prpf39, Pre-mRNA-processing factor 39 in Danio rerio

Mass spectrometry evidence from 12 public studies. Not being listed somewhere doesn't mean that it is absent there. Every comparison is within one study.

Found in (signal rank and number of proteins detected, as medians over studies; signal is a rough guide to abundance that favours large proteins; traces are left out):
• PAC2 cells | no. 880 of 6400 (1 study)
• gastrointestinal tract | no. 620 of 1700 (1 study)
• larva | no. 1100 of 3700 (2 studies, 810 to 1300)
• larval trunk | no. 1400 of 5700 (1 study)
• liver | no. 1500 of 5200 (1 study)
• embryo | no. 1600 of 5700 (2 studies, 1300 to 1900)
• atrium | no. 1600 of 5300 (1 study)
• retina | no. 820 of 1300 (1 study)
• ventricle | no. 1700 of 5000 (1 study)
• endothelial cells | no. 1200 of 2000 (1 study)
• sperm | no. 3100 of 4700 (1 study)